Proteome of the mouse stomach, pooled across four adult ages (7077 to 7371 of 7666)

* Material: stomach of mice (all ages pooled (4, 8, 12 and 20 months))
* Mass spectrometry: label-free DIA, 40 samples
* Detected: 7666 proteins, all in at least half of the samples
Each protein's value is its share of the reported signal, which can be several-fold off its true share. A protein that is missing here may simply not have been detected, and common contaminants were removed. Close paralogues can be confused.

Activated CDC42 kinase 1 (Tnk2): 1.7 ppm, seen in 32 of 40; AP-4 complex accessory subunit RUSC1 (Rusc1): 1.7 ppm, seen in 34 of 40; Intraflagellar transport protein 27 homolog (Ift27): 1.7 ppm, seen in 35 of 40; B9 domain-containing protein 1 (B9d1): 1.7 ppm, seen in 38 of 40; BLOC-1-related complex subunit 7 (Borcs7): 1.7 ppm, seen in 20 of 40; Protein THEMIS2 (Themis2): 1.7 ppm, seen in 32 of 40; FERM domain-containing protein 6 (Frmd6): 1.7 ppm; Serine/threonine-protein kinase tousled-like 1 (Tlk1): 1.7 ppm, seen in 39 of 40; Proline-serine-threonine phosphatase-interacting protein 2 (Pstpip2): 1.7 ppm, seen in 39 of 40; CDK-activating kinase assembly factor MAT1 (Mnat1): 1.7 ppm, seen in 32 of 40; H-2 class I histocompatibility antigen, D-37 alpha chain (H2-T23): 1.7 ppm, seen in 34 of 40; Probable N-acetyltransferase 14 (Nat14): 1.7 ppm, seen in 35 of 40.
Peroxisomal coenzyme A diphosphatase NUDT7 (Nudt7): 1.7 ppm; Cytokine receptor-like factor 3 (Crlf3): 1.7 ppm, seen in 38 of 40; Lysyl oxidase homolog 2 (Loxl2): 1.7 ppm, seen in 39 of 40; Integrator complex subunit 14 (Ints14): 1.7 ppm; cGMP-inhibited 3',5'-cyclic phosphodiesterase 3B (Pde3b): 1.7 ppm; Zinc finger and SCAN domain-containing protein 26 (Zscan26): 1.7 ppm, seen in 38 of 40; Tyrosine-protein kinase Fgr (Fgr): 1.7 ppm, seen in 22 of 40; V-set and immunoglobulin domain-containing protein 10-like (Vsig10l): 1.7 ppm, seen in 22 of 40; Beta-1,3-glucosyltransferase (B3glct): 1.7 ppm, seen in 38 of 40; TAF5-like RNA polymerase II p300/CBP-associated factor-associated factor 65 kDa subunit 5L (Taf5l): 1.7 ppm, seen in 38 of 40; E3 ubiquitin-protein ligase RNF25 (Rnf25): 1.7 ppm; Ubiquitin carboxyl-terminal hydrolase 53 (Usp53): 1.7 ppm.
Myeloperoxidase (Mpo): 1.7 ppm, seen in 25 of 40; BCL2/adenovirus E1B 19 kDa protein-interacting protein 2 (Bnip2): 1.7 ppm; WD repeat-containing protein 46 (Wdr46): 1.7 ppm; BUD13 homolog (Bud13): 1.7 ppm, seen in 36 of 40; Keratinocyte-associated protein 3 (Krtcap3): 1.7 ppm, seen in 39 of 40; Major urinary protein 20 (Mup20): 1.7 ppm, seen in 21 of 40; mRNA-decapping enzyme 1A (Dcp1a): 1.7 ppm; Uncharacterized protein C11orf52 homolog (Q9D8L0): 1.7 ppm; Presenilin-1 (Psen1): 1.7 ppm; Kinesin-like protein KIFC3 (Kifc3): 1.7 ppm; Distal membrane-arm assembly complex protein 2 (Dmac2): 1.7 ppm; tRNA pseudouridine synthase-like 1 (Pusl1): 1.7 ppm.
Leucine-rich repeat transmembrane protein FLRT3 (Flrt3): 1.6 ppm, seen in 39 of 40; Nuclear receptor coactivator 1 (Ncoa1): 1.6 ppm, seen in 31 of 40; V-type proton ATPase 116 kDa subunit a 4 (Atp6v0a4): 1.6 ppm, seen in 37 of 40; Copper-transporting ATPase 2 (Atp7b): 1.6 ppm, seen in 36 of 40; RIKEN cDNA 2410004B18 gene (2410004B18Rik): 1.6 ppm, seen in 39 of 40; Transcriptional enhancer factor TEF-1 (Tead1/Tead3): 1.6 ppm, seen in 38 of 40; LIM domain-containing protein 2 (Limd2): 1.6 ppm, seen in 26 of 40; Polyphosphoinositide phosphatase (Fig4): 1.6 ppm; Small EDRK-rich factor 2 (Serf2): 1.6 ppm; UBX domain-containing protein 2B (Ubxn2b): 1.6 ppm, seen in 38 of 40; Tuftelin (Tuft1): 1.6 ppm, seen in 28 of 40; Cysteine and glycine-rich protein 3 (Csrp3): 1.6 ppm, seen in 32 of 40.
Intermembrane lipid transfer protein VPS13B (Vps13b): 1.6 ppm; Non-receptor tyrosine-protein kinase TNK1 (Tnk1): 1.6 ppm; PWWP domain-containing protein 2A (Pwwp2a): 1.6 ppm, seen in 36 of 40; Sp110 nuclear body protein (Sp110): 1.6 ppm, seen in 39 of 40; Calmodulin-regulated spectrin-associated protein 1 (Camsap1): 1.6 ppm, seen in 35 of 40; Interferon-stimulated gene 20 kDa protein (Isg20): 1.6 ppm; tRNA wybutosine-synthesizing protein 5 (Tyw5): 1.6 ppm; Inactive tyrosine-protein kinase PRAG1 (Prag1): 1.6 ppm, seen in 38 of 40; Macrophage colony-stimulating factor 1 receptor (Csf1r): 1.6 ppm, seen in 35 of 40; Telomere-associated protein RIF1 (Rif1): 1.6 ppm, seen in 38 of 40; Histone-lysine N-methyltransferase SETD2 (Setd2): 1.6 ppm; Beta-1,4-glucuronyltransferase 1 (B4gat1): 1.6 ppm, seen in 27 of 40.
Histone chaperone ASF1A (Asf1a): 1.6 ppm; SH2 domain-containing adapter protein B (Shb): 1.6 ppm, seen in 36 of 40; RISC-loading complex subunit TARBP2 (Tarbp2): 1.6 ppm, seen in 34 of 40; Ubiquitin carboxyl-terminal hydrolase 38 (Usp38): 1.6 ppm, seen in 38 of 40; Lysine-specific demethylase 2A (Kdm2a): 1.6 ppm, seen in 39 of 40; Ribonuclease 2B (Rnase2b): 1.6 ppm, seen in 29 of 40; Pre-mRNA cleavage complex 2 protein Pcf11 (Pcf11): 1.6 ppm, seen in 39 of 40; 5-phosphohydroxy-L-lysine phospho-lyase (Phykpl): 1.6 ppm; Alpha-L-iduronidase (Idua): 1.6 ppm; Ubiquitin carboxyl-terminal hydrolase 54 (Usp54): 1.6 ppm; Palmitoyltransferase ZDHHC17 (Zdhhc17): 1.6 ppm; Mitotic deacetylase-associated SANT domain protein (Mideas): 1.6 ppm, seen in 31 of 40.
tRNA (guanine(10)-N(2))-methyltransferase TRMT11 (Trmt11): 1.5 ppm, seen in 39 of 40; GAS2-like protein 1 (Gas2l1): 1.5 ppm, seen in 28 of 40; E3 ubiquitin-protein ligase LNX (Lnx1): 1.5 ppm, seen in 36 of 40; E3 SUMO-protein ligase PIAS4 (Pias4): 1.5 ppm; E3 ubiquitin-protein ligase MGRN1 (Mgrn1): 1.5 ppm, seen in 35 of 40; Ankyrin repeat domain-containing protein 27 (Ankrd27): 1.5 ppm, seen in 31 of 40; Putative E3 ubiquitin-protein ligase UBR7 (Ubr7): 1.5 ppm; RNA demethylase ALKBH5 (Alkbh5): 1.5 ppm; Protein phosphatase 1 regulatory subunit 16A (Ppp1r16a): 1.5 ppm, seen in 25 of 40; Mitochondrial ribosome-associated GTPase 1 (Mtg1): 1.5 ppm; Guanine nucleotide-binding protein G(I)/G(S)/G(O) subunit gamma-10 (Gng10): 1.5 ppm; Dual adapter for phosphotyrosine and 3-phosphotyrosine and 3-phosphoinositide (Dapp1): 1.5 ppm, seen in 32 of 40.
Helicase-like transcription factor (Hltf): 1.5 ppm; Epidermal retinol dehydrogenase 2 (Sdr16c5): 1.5 ppm, seen in 22 of 40; Transmembrane protein 50A (Tmem50a): 1.5 ppm, seen in 35 of 40; Transmembrane and ubiquitin-like domain-containing protein 1 (Tmub1): 1.5 ppm, seen in 31 of 40; Trafficking protein particle complex subunit 14 (Trappc14): 1.5 ppm, seen in 34 of 40; Beta-adducin (Add2): 1.5 ppm, seen in 26 of 40; Eukaryotic translation initiation factor 4E transporter (Eif4enif1): 1.5 ppm, seen in 30 of 40; NGFI-A-binding protein 1 (Nab1): 1.5 ppm, seen in 35 of 40; Inactive rhomboid protein 2 (Rhbdf2): 1.5 ppm; Leupaxin (Lpxn): 1.5 ppm, seen in 29 of 40; General transcription and DNA repair factor IIH helicase subunit XPD (Ercc2): 1.5 ppm, seen in 34 of 40; Centrin-3 (Cetn3): 1.5 ppm, seen in 27 of 40.
Telomeric repeat-binding factor 1 (Terf1): 1.5 ppm, seen in 38 of 40; Protein PAXX (Paxx): 1.5 ppm; Sclerostin domain-containing protein 1 (Sostdc1): 1.5 ppm, seen in 38 of 40; E3 ubiquitin-protein ligase UHRF1 (Uhrf1): 1.5 ppm, seen in 39 of 40; Desumoylating isopeptidase 1 (Desi1): 1.5 ppm, seen in 36 of 40; SPT3, SAGA and STAGA complex component (Supt3): 1.5 ppm; Transient receptor potential cation channel subfamily M member 7 (Trpm7): 1.5 ppm, seen in 36 of 40; PHD finger protein 3 (Phf3): 1.5 ppm; Intracellular hyaluronan-binding protein 4 (Habp4): 1.5 ppm, seen in 32 of 40; Calpain small subunit 2 (Capns2): 1.5 ppm, seen in 25 of 40; Nonsense-mediated mRNA decay factor SMG5 (Smg5): 1.5 ppm, seen in 38 of 40; Zinc finger protein 771 (Znf771): 1.4 ppm, seen in 33 of 40.
AF4/FMR2 family member 4 (Aff4): 1.4 ppm, seen in 39 of 40; Hyaluronidase-2 (Hyal2): 1.4 ppm, seen in 39 of 40; Pentatricopeptide repeat-containing protein 1, mitochondrial (Ptcd1): 1.4 ppm, seen in 36 of 40; Intraflagellar transport protein 46 homolog (Ift46): 1.4 ppm, seen in 35 of 40; H(+)/Cl(-) exchange transporter 5 (Clcn5): 1.4 ppm, seen in 33 of 40; Centrosomal protein of 131 kDa (Cep131): 1.4 ppm, seen in 38 of 40; NAD-dependent protein deacetylase sirtuin-1 (Sirt1): 1.4 ppm, seen in 36 of 40; Immunoglobulin heavy variable 1-62-2 (Ighv1-62-2): 1.4 ppm, seen in 21 of 40; Elongator complex protein 6 (Elp6): 1.4 ppm, seen in 39 of 40; Mediator of RNA polymerase II transcription subunit 11 (Med11): 1.4 ppm, seen in 24 of 40; Ribosomal RNA-processing protein 8 (Rrp8): 1.4 ppm, seen in 34 of 40; Serine/threonine-protein kinase Nek3 (Nek3): 1.4 ppm, seen in 35 of 40.
Glutaminyl-peptide cyclotransferase-like protein (Qpctl): 1.4 ppm, seen in 29 of 40; Leucine-zipper-like transcriptional regulator 1 (Lztr1): 1.4 ppm; DNA/RNA-binding protein KIN17 (Kin): 1.4 ppm, seen in 34 of 40; Mutated in colorectal cancers (Mcc): 1.4 ppm, seen in 32 of 40; Serine/threonine-protein kinase WNK4 (Wnk4): 1.4 ppm; Metalloproteinase inhibitor 2 (Timp2): 1.4 ppm, seen in 37 of 40; Cyclin-dependent kinase 4 inhibitor B (Cdkn2b): 1.4 ppm, seen in 39 of 40; Kallikrein-11 (Klk11): 1.4 ppm, seen in 32 of 40; Polyisoprenoid diphosphate/phosphate phosphohydrolase PLPP6 (Plpp6): 1.4 ppm, seen in 37 of 40; Ras-related protein Rab-38 (Rab38): 1.4 ppm, seen in 30 of 40; F-box and leucine-rich protein 22 (Fbxl22): 1.4 ppm, seen in 29 of 40; Auxilin (Dnajc6): 1.4 ppm, seen in 25 of 40.
Peroxisomal sarcosine oxidase (Pipox): 1.4 ppm, seen in 29 of 40; Transmembrane protein 59 (Tmem59): 1.4 ppm, seen in 39 of 40; Pleckstrin homology domain-containing family M member 1 (Plekhm1): 1.4 ppm; Putative GTP-binding protein 6 (Gtpbp6): 1.4 ppm, seen in 39 of 40; Midasin (Mdn1): 1.4 ppm; Integrator complex assembly factor BRAT1 (Brat1): 1.4 ppm; Collagen alpha-2(V) chain (Col5a2): 1.4 ppm, seen in 32 of 40; Intraflagellar transport protein 25 homolog (Ift25): 1.4 ppm, seen in 33 of 40; Semaphorin-4A (Sema4a): 1.4 ppm, seen in 31 of 40; UPF0235 protein C15orf40 homolog (Q9CRC3): 1.4 ppm, seen in 37 of 40; Integrator complex subunit 15 (Ints15): 1.4 ppm, seen in 35 of 40; Retinoic acid-induced protein 1 (Rai1): 1.4 ppm, seen in 33 of 40.
Zinc finger protein 219 (Znf219): 1.4 ppm, seen in 32 of 40; Regenerating islet-derived protein 3-gamma (Reg3g): 1.4 ppm, seen in 38 of 40; Mediator of RNA polymerase II transcription subunit 12 (Med12): 1.4 ppm, seen in 38 of 40; Calsyntenin-1 (Clstn1): 1.4 ppm, seen in 35 of 40; DNA-directed RNA polymerase III subunit RPC5 (Polr3e): 1.4 ppm, seen in 39 of 40; Signal peptide, CUB and EGF-like domain-containing protein 1 (Scube1): 1.3 ppm; Ganglioside-induced differentiation-associated protein 1-like 1 (Gdap1l1): 1.3 ppm, seen in 33 of 40; E3 ubiquitin-protein ligase SMURF2 (Smurf2): 1.3 ppm, seen in 35 of 40; Cadherin EGF LAG seven-pass G-type receptor 1 (Celsr1): 1.3 ppm, seen in 32 of 40; Ribonuclease P protein subunit p25 (Rpp25): 1.3 ppm, seen in 37 of 40; Protein kinase C theta type (Prkcq): 1.3 ppm; Ubiquitin carboxyl-terminal hydrolase 9Y (Usp9y): 1.3 ppm.
Carboxylic ester hydrolase (Ces1b): 1.3 ppm, seen in 39 of 40; Transformation/transcription domain-associated protein (Trrap): 1.3 ppm; p53 and DNA damage-regulated protein 1 (Pdrg1): 1.3 ppm; TELO2-interacting protein 1 homolog (Tti1): 1.3 ppm, seen in 39 of 40; SH3 and PX domain-containing protein 2A (Sh3pxd2a): 1.3 ppm, seen in 33 of 40; Ribosomal RNA processing protein 36 homolog (Rrp36): 1.3 ppm, seen in 38 of 40; N-lysine methyltransferase SMYD2 (Smyd2): 1.3 ppm, seen in 32 of 40; E3 ubiquitin-protein ligase parkin (Prkn): 1.3 ppm; T-box transcription factor TBX2 (Tbx2): 1.3 ppm, seen in 36 of 40; Coiled-coil domain-containing protein 141 (Ccdc141): 1.3 ppm, seen in 27 of 40; PNMA family member 8B (Pnma8b): 1.3 ppm, seen in 37 of 40; Immunoglobulin heavy variable 1-82 (Ighv1-82): 1.3 ppm, seen in 22 of 40.
WD repeat and HMG-box DNA-binding protein 1 (Wdhd1): 1.3 ppm, seen in 38 of 40; Proteoglycan 3 (Prg3): 1.3 ppm, seen in 31 of 40; Gap junction beta-2 protein (Gjb2): 1.3 ppm, seen in 27 of 40; Coiled-coil domain-containing protein 9B (Ccdc9b): 1.3 ppm, seen in 29 of 40; Kallikrein-related-peptidase 6 (Klk6): 1.3 ppm, seen in 23 of 40; Inactive serine protease PAMR1 (Pamr1): 1.3 ppm, seen in 37 of 40; Alpha-mannosidase 2x (Man2a2): 1.3 ppm, seen in 36 of 40; Ubiquitin carboxyl-terminal hydrolase 36 (Usp36): 1.3 ppm; PDZ domain-containing protein GIPC3 (Gipc3): 1.3 ppm; WD repeat- and FYVE domain-containing protein 4 (Wdfy4): 1.3 ppm, seen in 37 of 40; Rho-related GTP-binding protein RhoE (Rnd3): 1.3 ppm, seen in 33 of 40; Cytosolic carboxypeptidase 1 (Agtpbp1): 1.3 ppm, seen in 36 of 40.
Tyrosine-protein kinase receptor UFO (Axl): 1.3 ppm, seen in 36 of 40; Protein FAM83C (Fam83c): 1.3 ppm, seen in 36 of 40; EH domain-binding protein 1 (Ehbp1): 1.3 ppm; Platelet-activating factor acetylhydrolase (Pla2g7): 1.3 ppm, seen in 34 of 40; Leucine-rich repeat-containing protein 14 (Lrrc14): 1.3 ppm, seen in 36 of 40; Immunoglobulin heavy variable 14-4 (Ighv14-4): 1.3 ppm, seen in 21 of 40; Constitutive coactivator of peroxisome proliferator-activated receptor gamma (Fam120b): 1.3 ppm, seen in 32 of 40; Serine/threonine-protein kinase RIO1 (Riok1): 1.3 ppm, seen in 36 of 40; Sodium/myo-inositol cotransporter (Slc5a3): 1.3 ppm, seen in 36 of 40; DNA-directed RNA polymerase, mitochondrial (Polrmt): 1.2 ppm, seen in 33 of 40; Sorting nexin-32 (Snx32): 1.2 ppm, seen in 22 of 40; Tetratricopeptide repeat protein 32 (Ttc32): 1.2 ppm.
Actin-binding LIM protein 2 (Ablim2): 1.2 ppm, seen in 38 of 40; tRNA N(3)-cytidine methyltransferase METTL2 (Mettl2): 1.2 ppm, seen in 37 of 40; Complement C2 (C2): 1.2 ppm, seen in 37 of 40; Voltage-dependent L-type calcium channel subunit alpha-1C (Cacna1c): 1.2 ppm, seen in 36 of 40; Diphthine methyltransferase (Dph7): 1.2 ppm; N-acetyllactosaminide beta-1,3-N-acetylglucosaminyltransferase 2 (B3GNT2): 1.2 ppm; DnaJ homolog subfamily C member 30, mitochondrial (Dnajc30): 1.2 ppm, seen in 32 of 40; RIKEN cDNA A430005L14 gene (A430005L14Rik): 1.2 ppm, seen in 33 of 40; LHFPL tetraspan subfamily member 6 protein (Lhfpl6): 1.2 ppm, seen in 25 of 40; RCC1 and BTB domain-containing protein 1 (Rcbtb1): 1.2 ppm, seen in 36 of 40; Neuroguidin (Ngdn): 1.2 ppm, seen in 31 of 40; Metalloproteinase inhibitor 3 (Timp3): 1.2 ppm, seen in 34 of 40.
Katanin p80 WD40 repeat-containing subunit B1 (Katnb1): 1.2 ppm, seen in 38 of 40; E3 ubiquitin-protein ligase RBBP6 (Rbbp6): 1.2 ppm, seen in 37 of 40; DENN domain-containing protein 3 (Dennd3): 1.2 ppm; BOS complex subunit TMEM147 (Tmem147): 1.2 ppm, seen in 27 of 40; Triple functional domain protein (Trio): 1.2 ppm; Neuferricin (Cyb5d2): 1.2 ppm, seen in 39 of 40; USP6 N-terminal-like protein (Usp6nl): 1.2 ppm, seen in 34 of 40; Insulin-like growth factor-binding protein 4 (Igfbp4): 1.2 ppm, seen in 28 of 40; Kinase D-interacting substrate 220 (Kidins220): 1.2 ppm; Sodium-coupled neutral amino acid symporter 2 (Slc38a2): 1.2 ppm, seen in 35 of 40; Splicing factor, suppressor of white-apricot homolog (Sfswap): 1.2 ppm, seen in 34 of 40; 2-oxoglutarate and iron-dependent oxygenase domain-containing protein 3 (Ogfod3): 1.2 ppm, seen in 26 of 40.
Nucleoside diphosphate kinase, mitochondrial (Nme4): 1.2 ppm, seen in 38 of 40; Nucleolar protein 8 (Nol8): 1.2 ppm, seen in 37 of 40; 3'-5' exoribonuclease 1 (Eri1): 1.2 ppm, seen in 23 of 40; Charged multivesicular body protein 4c (Chmp4c): 1.2 ppm, seen in 36 of 40; Actin filament-associated protein 1-like 2 (Afap1l2): 1.2 ppm, seen in 29 of 40; Potassium channel tetramerisation domain-containing 17 (Kctd17): 1.2 ppm; Phosphatidylinositol N-acetylglucosaminyltransferase subunit Q (Pigq): 1.2 ppm; BMS1 homolog, ribosome assembly protein (Yeast) (Bms1): 1.2 ppm, seen in 35 of 40; General transcription factor IIH subunit 1 (Gtf2h1): 1.2 ppm, seen in 32 of 40; Forkhead box protein O3 (Foxo3): 1.2 ppm; Sorting nexin-8 (Snx8): 1.2 ppm, seen in 25 of 40; RING finger protein unkempt homolog (Unk): 1.2 ppm.
Zinc finger protein 428 (Znf428): 1.2 ppm, seen in 37 of 40; Tetratricopeptide repeat protein 19, mitochondrial (Ttc19): 1.2 ppm, seen in 39 of 40; DENN domain-containing protein 5A (Dennd5a): 1.2 ppm, seen in 39 of 40; Nuclear speckle splicing regulatory protein 1 (Nsrp1): 1.1 ppm, seen in 39 of 40; Immunoglobulin kappa variable 4-68 (Igkv4-68): 1.1 ppm, seen in 23 of 40; Kinase suppressor of Ras 1 (Ksr1): 1.1 ppm, seen in 39 of 40; Pleckstrin homology domain-containing family G member 3 (Plekhg3): 1.1 ppm, seen in 31 of 40; Cardiotrophin-1 (Ctf1): 1.1 ppm, seen in 29 of 40; AT-rich interactive domain-containing protein 2 (Arid2): 1.1 ppm, seen in 34 of 40; Angiotensin-converting enzyme 2 (Ace2): 1.1 ppm, seen in 24 of 40; Deoxycytidine kinase (Dck): 1.1 ppm, seen in 33 of 40; ATP synthase F(0) complex subunit a (Mtatp6): 1.1 ppm, seen in 33 of 40.
DNA-directed RNA polymerase III subunit RPC4 (Polr3d): 1.1 ppm, seen in 26 of 40; Nibrin (Nbn): 1.1 ppm, seen in 37 of 40; HEAT repeat-containing protein 6 (Heatr6): 1.1 ppm; Transcription factor Gibbin (Ahdc1): 1.1 ppm, seen in 39 of 40; Polycomb protein Suz12 (Suz12): 1.1 ppm; Zinc finger MYM-type protein 2 (Zmym2): 1.1 ppm; Rho-related GTP-binding protein RhoJ (Rhoj): 1.1 ppm; Protein kinase C and casein kinase substrate in neurons protein 1 (Pacsin1): 1.1 ppm, seen in 38 of 40; Receptor-type tyrosine-protein phosphatase epsilon (Ptpre): 1.1 ppm, seen in 25 of 40; Proton channel OTOP3 (Otop3): 1.1 ppm, seen in 30 of 40; Hyccin 2 (Hycc2): 1.1 ppm; Pituitary homeobox 1 (Pitx1): 1.1 ppm, seen in 26 of 40.
Rap guanine nucleotide exchange factor (GEF) 1 (Rapgef1): 1.1 ppm, seen in 33 of 40; Calpain-15 (Capn15): 1.1 ppm, seen in 33 of 40; Probable ATP-dependent RNA helicase DDX59 (Ddx59): 1.1 ppm, seen in 38 of 40; Solute carrier family 12 member 6 (Slc12a6): 1.1 ppm, seen in 29 of 40; C-type lectin domain family 14 member A (Clec14a): 1.1 ppm, seen in 34 of 40; Guanine nucleotide exchange factor for Rab-3A (Rab3il1): 1.1 ppm, seen in 26 of 40; Atrial natriuretic peptide receptor 1 (Npr1): 1.1 ppm, seen in 39 of 40; NHS-like protein 1 (Nhsl1): 1.1 ppm, seen in 31 of 40; RNA helicase (Ddx19b): 1.1 ppm; D-2-hydroxyglutarate dehydrogenase, mitochondrial (D2hgdh): 1.1 ppm, seen in 35 of 40; ATP synthase subunit C lysine N-methyltransferase (Atpsckmt): 1.1 ppm, seen in 37 of 40; Ubiquitin carboxyl-terminal hydrolase 40 (Usp40): 1.1 ppm, seen in 39 of 40.
Ubiquitin-conjugating enzyme E2 B (Ube2b): 1.1 ppm, seen in 33 of 40; Family with sequence similarity 8, member A1 (Fam8a1): 1.1 ppm; G protein-regulated inducer of neurite outgrowth 3 (Gprin3): 1.1 ppm, seen in 38 of 40; CDKN1A-interacting zinc finger protein 1 (Ciz1): 1.1 ppm, seen in 20 of 40; Circadian locomoter output cycles protein kaput (Clock): 1.1 ppm, seen in 38 of 40; Alpha-1-acid glycoprotein 2 (Orm2): 1.1 ppm, seen in 33 of 40; N-acyl-phosphatidylethanolamine-hydrolyzing phospholipase D (Napepld): 1 ppm, seen in 31 of 40; Phosphatidylinositol-3-phosphate phosphatase MTMR7 (Mtmr7): 1 ppm; Anaphase-promoting complex subunit CDC26 (Cdc26): 1 ppm, seen in 28 of 40; Cilia- and flagella-associated protein 36 (Cfap36): 1 ppm, seen in 39 of 40; XIAP-associated factor 1 (Xaf1): 1 ppm, seen in 31 of 40; Protein FAM151B (Fam151b): 1 ppm.
Katanin p60 ATPase-containing subunit A1 (Katna1): 1 ppm, seen in 37 of 40; Mediator of RNA polymerase II transcription subunit 29 (Med29): 1 ppm; Serine/threonine-protein kinase SIK2 (Sik2): 1 ppm; CTD small phosphatase-like protein (Ctdspl): 1 ppm; Acyl-coenzyme A amino acid N-acyltransferase 1 (Acnat1): 1 ppm, seen in 35 of 40; Formin-like protein 3 (Fmnl3): 1 ppm, seen in 31 of 40; Inverted formin-2 (Inf2): 1 ppm, seen in 31 of 40; Protein kish-B (Tmem167b): 1 ppm, seen in 37 of 40; Probable RNA-binding protein EIF1AD (Eif1ad): 1 ppm, seen in 34 of 40; ETS translocation variant 3 (Etv3): 1 ppm, seen in 38 of 40; Immunoglobulin heavy variable V1-9 (Ighv1-9): 1 ppm, seen in 23 of 40; LIM domain transcription factor LMO4 (Lmo4): 1 ppm, seen in 39 of 40.
Protein fem-1 homolog A-like (Fem1al/Fem1aa): 0.99 ppm, seen in 39 of 40; Phosphorylated adapter RNA export protein (Phax): 0.99 ppm, seen in 37 of 40; 28S rRNA (cytosine-C(5))-methyltransferase (Nsun5): 0.99 ppm, seen in 30 of 40; Nuclear receptor coactivator 3 (Ncoa3): 0.99 ppm, seen in 35 of 40; Sin3 histone deacetylase corepressor complex component SDS3 (Suds3): 0.99 ppm, seen in 39 of 40; Importin-8 (Ipo8): 0.99 ppm; Talin rod domain-containing protein 1 (Tlnrd1): 0.99 ppm, seen in 25 of 40.